Title: Guanidinoacetate N-methyltransferase (GAMT), Homo sapiens [Q14353] (entries 1 to 259 of 519)

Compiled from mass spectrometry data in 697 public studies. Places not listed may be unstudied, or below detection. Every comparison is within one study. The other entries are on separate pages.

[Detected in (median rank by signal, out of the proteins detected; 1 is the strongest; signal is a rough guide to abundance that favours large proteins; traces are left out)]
- NCI-H660 cells | #460 of 9500 (1 study)
- soleus muscle | #490 of 4700 (2 studies, 320 to 660)
- BEAS-2B cells | #400 of 2500 (1 study)
- HepaRG cells | #380 of 2200 (3 studies, 330 to 790)
- right ventricle myocardium | #460 of 2600 (1 study)
- colon cancer cells | #730 of 6100 (1 study)
- left ventricle myocardium | #490 of 2700 (1 study)
- primary hepatocytes | #700 of 4900 (3 studies, 360 to 980)
- liver | #740 of 4800 (17 studies, middle half 560 to 880)
- skeletal muscle | #490 of 2100 (16 studies, middle half 390 to 630)
- hepatocyte spheroids | #610 of 3200 (3 studies, 500 to 910)
- type 2 skeletal muscle fibers | #470 of 1900 (1 study)
- Huh7 cells (Homo sapiens with Dengue virus) | #500 of 1800 (1 study)
- Huh7 cells (Homo sapiens with Poliovirus) | #500 of 1800 (1 study)
- prostate cancer cells | #1200 of 9600 (1 study)
- pancreas | #610 of 2600 (5 studies, 480 to 2500)
- type 1 skeletal muscle fibers | #530 of 1900 (1 study)
- Huh7 cells (Homo sapiens with Zika virus) | #530 of 1800 (1 study)
- Merkel cell carcinoma xenograft tumor (Homo sapiens with Mus musculus) | #1300 of 11000 (1 study)
- Huh7 cells | #1100 of 7400 (9 studies, middle half 620 to 2400)
- exocrine pancreas | #1000 of 5800 (2 studies, 720 to 1300)
- glioblastoma stem cells | #840 of 3400 (1 study)
- exocrine pancreas parenchyma | #1200 of 5900 (1 study)
- Huh-7 Lunet cells | #790 of 2700 (1 study)
- iPSC-derived macrophages | #1300 of 7200 (2 studies, 720 to 1900)
- hepatocytes | #920 of 3500 (7 studies, 440 to 2300)
- LNCaP cells | #1300 of 6100 (6 studies, 210 to 1900)
- cardiac organoids | #1200 of 5200 (2 studies, 920 to 1500)
- left ventricle | #1200 of 5000 (5 studies, 1000 to 1900)
- substantia nigra | #1200 of 5200 (1 study)
- C3A cells | #1000 of 3400 (1 study)
- kidney tubulointerstitium | #1400 of 6800 (1 study)
- skeletal muscle fibers | #870 of 2400 (5 studies, 580 to 1700)
- glioblastoma cells | #1500 of 6800 (4 studies, 980 to 4100)
- iPSC-derived cardiomyocytes | #1400 of 6100 (6 studies, 800 to 3600)
- high-grade glioma | #1300 of 4600 (1 study)
- heart left ventricle | #1400 of 5500 (3 studies, 1200 to 2000)
- glioma stem cells | #1600 of 7000 (3 studies, 1100 to 6300)
- prostate cancer organoids | #1600 of 7100 (1 study)
- kidney cortex | #1300 of 4600 (2 studies, 1100 to 1600)
- myocardium | #1500 of 6000 (1 study)
- diffuse intrinsic pontine glioma cells | #1000 of 2600 (1 study)
- HepG2 cells | #1700 of 7200 (15 studies, middle half 900 to 2100)
- QBI-293 cells | #1700 of 7000 (1 study)
- LM3 cells | #1500 of 5300 (1 study)
- frontal cortex | #1300 of 4100 (3 studies, 780 to 2200)
- brain | #1400 of 4900 (4 studies, 1300 to 2700)
- articular chondrocytes | #1800 of 7200 (1 study)
- neural stem cells | #1900 of 8400 (2 studies, 1500 to 2300)
- P12-ICHIKAWA cells | #1200 of 3300 (1 study)
- middle temporal gyrus | #1200 of 3200 (1 study)
- skin organoid epidermis | #1800 of 7100 (1 study)
- iPSC-derived midbrain dopaminergic neurons | #1800 of 6800 (2 studies)
- umbilical vein endothelial cells | #1600 of 5200 (3 studies, 1200 to 3200)
- Caco-2 cells | #1500 of 4900 (6 studies, 490 to 4000)
- RD cells (Homo sapiens with Enterovirus A71) | #1100 of 2600 (1 study)
- A2780 cells | #1700 of 6100 (4 studies, 1400 to 2300)
- iPSC-derived astrocytes | #1900 of 6900 (2 studies, 1100 to 2600)
- Huh1 cells | #1700 of 5900 (2 studies, 1000 to 2400)
- bile | #1000 of 2000 (2 studies, 770 to 1300)
- iPSC-derived neurons | #2000 of 7500 (4 studies, 1600 to 3800)
- kidney endothelial cells | #2100 of 8500 (1 study)
- prefrontal cortex | #910 of 1600 (1 study)
- hepatic progenitor cells | #1300 of 3400 (1 study)
- aortic endothelial cells | #2100 of 8600 (1 study)
- sensorimotor cortex | #1300 of 3200 (1 study)
- LOUCY cells | #1400 of 3600 (1 study)
- melanoma cells | #2000 of 7400 (1 study)
- white matter | #1700 of 5200 (2 studies, 1400 to 2000)
- lung endothelial cells | #2200 of 8500 (1 study)
- IMR-32 cells | #1300 of 3200 (1 study)
- iPSC-derived retinal pigment epithelium | #2100 of 7600 (1 study)
- induced hepatocytes | #1800 of 5900 (1 study)
- podocytes | #1200 of 2400 (1 study)
- pancreatic stroma | #1700 of 5300 (1 study)
- HMC3 cells | #2200 of 8100 (2 studies, 950 to 3400)
- hepatocyte-like cells | #1400 of 3300 (1 study)
- PEER cells | #1400 of 3400 (1 study)
- KARPAS-45 cells | #1400 of 3400 (1 study)
- CHLA-266 cells | #1300 of 2700 (1 study)
- VL-17A cells | #1900 of 6100 (1 study)
- MM.1S cells | #1800 of 5600 (8 studies, middle half 1300 to 2400)
- microglia | #2100 of 7200 (1 study)
- jejunal enteroids | #2000 of 6700 (1 study)
- brain endothelial cells | #2300 of 8500 (1 study)
- ALL-SIL cells | #1400 of 3300 (1 study)
- stem cell-derived islets | #1700 of 4700 (1 study)
- SK-N-BE(2)-C cells | #1700 of 4700 (1 study)
- THP-1 cells (Homo sapiens with Semliki Forest virus) | #1800 of 4900 (1 study)
- Huh7 cells (Homo sapiens with SARS coronavirus) | #2000 of 6500 (1 study)
- T-REx-293 cells | #2400 of 8900 (1 study)
- lentoid bodies | #2400 of 8700 (1 study)
- endothelial colony forming cells | #2400 of 8300 (1 study)
- HepAD38 cells | #1700 of 4400 (1 study)
- motor cortex | #1400 of 3000 (1 study)
- HEK293T cells | #2000 of 5800 (31 studies, middle half 1600 to 2700)
- HCA2 fibroblasts | #1200 of 2000 (1 study)
- HEK293 Flp-In cells | #2400 of 8400 (1 study)
- muscle-tendon tissue | #1400 of 3000 (1 study)
- blood outgrowth endothelial cells | #2400 of 8300 (1 study)
- MO3.13 cells | #1400 of 2600 (2 studies, 1300 to 1400)
- LPS141 cells | #2200 of 6600 (1 study)
- LGG275 astrocytoma cells | #2000 of 5300 (1 study)
- LUHMES cells | #1900 of 4700 (2 studies, 1700 to 2000)
- BJ fibroblasts | #1400 of 2500 (1 study)
- THP-1 macrophages | #1900 of 4800 (4 studies, 1600 to 2400)
- SUP-T1 cells | #1400 of 2700 (2 studies)
- Ramos cells | #2200 of 6600 (3 studies, 1900 to 2800)
- BJ-5ta cells | #2200 of 6400 (1 study)
- VCaP cells | #2200 of 6300 (2 studies, 1500 to 2800)
- patient-derived glioblastoma cells | #1800 of 4100 (1 study)
- HAP1 cells | #2300 of 7000 (10 studies, middle half 1700 to 2800)
- cardiac microtissue | #1600 of 3300 (1 study)
- cerebellum | #1500 of 3100 (2 studies, 1400 to 1700)
- cardiac endothelial cells | #2500 of 8400 (1 study)
- Jurkat cells | #2200 of 6200 (17 studies, middle half 1200 to 3400)
- HMEC-1 cells | #1600 of 3300 (1 study)
- CCRF-CEM cells | #1700 of 3600 (1 study)
- paraganglioma | #1700 of 3500 (1 study)
- bone marrow plasma cells | #1800 of 3900 (1 study)
- liver endothelial cells | #2600 of 8400 (1 study)
- kidney | #1500 of 2700 (8 studies, middle half 1200 to 2000)
- LP-1 cells | #2600 of 8100 (1 study)
- Ewing sarcoma cells | #2400 of 7300 (1 study)
- SU-DIPGXIII cells | #1500 of 2600 (1 study)
- hippocampal graft (Homo sapiens with Mus musculus) | #2500 of 7600 (1 study)
- AMO-1 cells | #1800 of 3900 (2 studies, 1500 to 2100)
- HCT116 cells | #2100 of 5300 (29 studies, middle half 1600 to 2600)
- SK-MEL-2 cells | #2400 of 6600 (1 study)
- right atrium | #2100 of 5200 (2 studies, 1900 to 2300)
- prostate tumor orthograft (Homo sapiens with Mus musculus) | #1600 of 3000 (1 study)
- iPSC-derived dopaminergic neurons | #2800 of 8800 (1 study)
- RPMI-8226 cells | #2300 of 6200 (2 studies, 1300 to 3400)
- carotid artery | #1400 of 2200 (1 study)
- olfactory neuroepithelial cells | #1600 of 2900 (1 study)
- organotypic epidermis | #2400 of 6700 (1 study)
- WM-266-4 cells | #1500 of 2500 (1 study)
- pancreatic islets | #2000 of 4700 (3 studies, 1500 to 2100)
- skin fibroblasts | #2300 of 5700 (3 studies, 1400 to 2500)
- ACHN cells | #1800 of 3400 (1 study)
- dental pulp stem cells | #2000 of 4400 (1 study)
- THP-1 cells | #2300 of 6000 (11 studies, middle half 2100 to 2700)
- PC-3 cells | #2600 of 7200 (6 studies, 970 to 4600)
- HCT-15 cells | #2300 of 5900 (2 studies, 1400 to 3300)
- SK-N-SH cells (Homo sapiens with Severe acute respiratory syndrome coronavirus 2) | #2100 of 4600 (1 study)
- bone marrow mesenchymal stromal cells | #2300 of 5800 (1 study)
- olfactory bulb | #1600 of 2700 (1 study)
- cortical organoids | #2200 of 4900 (4 studies, 2100 to 2800)
- right atrial appendage | #2000 of 3900 (1 study)
- perirhinal cortex | #2200 of 4900 (1 study)
- induced neurons | #2800 of 7600 (3 studies, 920 to 4700)
- left atrium | #2300 of 5300 (1 study)
- cerebral organoids | #2400 of 5700 (6 studies, 900 to 4200)
- interventricular septum | #2400 of 5400 (1 study)
- foreskin fibroblasts | #1800 of 3000 (1 study)
- epithelial cells | #1700 of 2900 (1 study)
- T47D cells | #2100 of 4200 (4 studies, 1100 to 2400)
- triple-negative breast cancer cells | #1500 of 2300 (1 study)
- HEL cells | #2400 of 5500 (1 study)
- iPSC-derived endothelial cells | #2700 of 6700 (1 study)
- BT-474 cells | #2500 of 6100 (3 studies, 2400 to 4400)
- Huh7 cells (Homo sapiens with MERS coronavirus) | #2700 of 6900 (1 study)
- brainstem | #2100 of 4000 (1 study)
- cytotrophoblast progenitor cells | #1800 of 2900 (1 study)
- OCI-AML5 cells | #2500 of 5900 (1 study)
- RS4;11 cells | #2500 of 5800 (1 study)
- MV4-11 cells | #2600 of 6300 (6 studies, 1300 to 3100)
- BeWo b30 cells | #1900 of 3400 (1 study)
- skin | #2400 of 5200 (3 studies, 1900 to 2400)
- platelets | #2000 of 3800 (2 studies, 1700 to 2300)
- Kasumi-1 cells | #2200 of 4500 (3 studies, 1200 to 2700)
- synovial fibroblasts | #2600 of 6000 (1 study)
- A549 cells (Homo sapiens with Influenza A virus) | #3100 of 8600 (3 studies, 2400 to 4100)
- Huh7 xenograft tumor (Homo sapiens with Mus musculus) | #2200 of 4400 (1 study)
- RPE1 cells | #2100 of 3800 (4 studies, 1800 to 3600)
- lymphoma cell lines | #3200 of 9100 (1 study)
- SUM159PT cells | #2600 of 6000 (2 studies, 2500 to 2700)
- heart | #2000 of 3500 (4 studies, 840 to 3000)
- MDA-MB-231 cells | #2400 of 5000 (16 studies, middle half 1700 to 3000)
- neural stem cell spheroids | #1700 of 2600 (1 study)
- teratoma | #2000 of 3400 (1 study)
- HEK293 cells | #2800 of 6800 (22 studies, middle half 2200 to 3200)
- A-498 cells | #2500 of 5300 (2 studies, 1700 to 3200)
- mobilized peripheral blood CD34+ cells | #3100 of 8300 (1 study)
- UMRC-2 cells | #1700 of 2400 (1 study)
- skeletal muscle myotubes | #2000 of 3300 (1 study)
- neuroblastoma cells | #2100 of 3800 (1 study)
- OVCAR-8 cells | #2700 of 6300 (2 studies, 1900 to 3600)
- HSB-2 cells | #2000 of 3300 (1 study)
- adrenal gland | #2900 of 6900 (2 studies, 2700 to 3000)
- H226 cells | #1900 of 3100 (1 study)
- BT40 cells | #2300 of 4600 (1 study)
- A549 cells (Homo sapiens with Influenza B virus) | #2500 of 5300 (1 study)
- Flp-In 293 cells | #3000 of 7700 (1 study)
- SW480 cells | #3200 of 8500 (3 studies, 3200 to 6100)
- femoral artery | #2100 of 3600 (1 study)
- pancreatic duct-like organoids | #2500 of 5200 (2 studies, 2000 to 3000)
- coronary artery endothelial cells | #2200 of 3900 (2 studies, 2100 to 2300)
- ovarian carcinoma | #2300 of 4400 (1 study)
- bone marrow mesenchymal progenitor cells | #2100 of 3500 (1 study)
- KMS-34 cells | #2400 of 4700 (1 study)
- cervical squamous cell carcinoma cells | #2800 of 6300 (1 study)
- IMR-90 cells | #3100 of 7500 (1 study)
- Ishikawa cells | #2200 of 3900 (1 study)
- kidney organoids | #2200 of 3800 (2 studies, 2100 to 2300)
- brain organoids (Homo sapiens with Oropouche virus) | #2600 of 5200 (1 study)
- H441 cells | #3100 of 7700 (2 studies, 1800 to 4500)
- kidney tubules | #2500 of 5000 (1 study)
- mammary xenograft tumor (Homo sapiens with Mus musculus) | #3200 of 8100 (1 study)
- COR-L24 cells | #3300 of 8500 (1 study)
- 2102Ep cells | #2000 of 3200 (1 study)
- entorhinal cortex | #2500 of 4800 (1 study)
- 22Rv1 cells | #2600 of 5100 (6 studies, 1800 to 3800)
- OCI-AML3 cells | #2400 of 4300 (3 studies, 1700 to 3600)
- low-grade serous ovarian carcinoma cell lines | #2700 of 5500 (1 study)
- breast | #3100 of 7300 (1 study)
- liver spheroids | #2800 of 5900 (1 study)
- Hep3B2.1-7 cells | #3000 of 6600 (1 study)
- granulosa cells | #2500 of 4600 (1 study)
- AC16 cells | #3000 of 6500 (2 studies, 2400 to 3500)
- Huh7 cells (Homo sapiens with Severe acute respiratory syndrome coronavirus 2) | #2800 of 5900 (2 studies, 1400 to 4200)
- SK-N-BE(2) cells (Homo sapiens with Human alphaherpesvirus 3) | #2800 of 5600 (1 study)
- hESC-derived organoids | #3100 of 7200 (1 study)
- AC16 cells (Homo sapiens with Severe acute respiratory syndrome coronavirus 2) | #2500 of 4400 (1 study)
- dermal fibroblasts | #2800 of 5800 (6 studies, 1100 to 3700)
- CA1 region of hippocampus | #2700 of 5300 (1 study)
- A375R cells | #2800 of 5600 (1 study)
- Hs 578T cells | #2800 of 5500 (1 study)
- meibomian gland carcinoma cells | #2300 of 3800 (1 study)
- SK-N-BE(2) cells | #3100 of 6600 (2 studies, 2800 to 3300)
- SEM cells | #3400 of 8100 (1 study)
- NT2-D1 cells | #2600 of 4800 (1 study)
- pancreatic cancer cell lines | #2300 of 3500 (1 study)
- cardiac fibroblasts | #2400 of 3900 (1 study)
- OPM-2 cells | #3400 of 8100 (1 study)
- BT-549 cells | #2600 of 4800 (1 study)
- SK-N-SH cells (Homo sapiens with Japanese encephalitis virus) | #2200 of 3200 (1 study)
- iPSC-derived midbrain progenitor cells | #3100 of 6700 (1 study)
- K562 cells | #3200 of 6900 (15 studies, middle half 2500 to 3600)
- dentate gyrus | #2700 of 4900 (1 study)
- hippocampus | #2500 of 4200 (3 studies, 2300 to 2600)
- U2OS cells | #3100 of 6400 (11 studies, middle half 1900 to 3900)
- blood platelets | #2500 of 4100 (1 study)
- HPNE cells | #2800 of 4900 (1 study)
- MUTZ-3 cells | #2500 of 4200 (1 study)
- SK-N-SH cells | #2300 of 3300 (1 study)
- telencephalic organoids | #3000 of 5900 (1 study)
- HUVEC | #3600 of 8500 (3 studies, 2500 to 5600)
- temporal cortex | #2600 of 4300 (1 study)
- fibroblasts | #3100 of 6000 (2 studies, 2700 to 3500)
- anterior lens capsule | #3000 of 5500 (1 study)
- MOLT-4 cells | #3000 of 5600 (2 studies, 2900 to 3100)
- differentiated neural progenitor cells | #3100 of 5900 (1 study)
- skin tumor | #3200 of 6500 (1 study)
- fibroblasts (Homo sapiens with Murine respirovirus) | #3400 of 7300 (1 study)
- AGS cells | #2900 of 5300 (3 studies, 2400 to 3000)
- MD55A3 cells | #3500 of 7700 (1 study)
- IGROV1 cells | #2900 of 5200 (1 study)
- A375 cells | #3200 of 6100 (11 studies, middle half 2600 to 3900)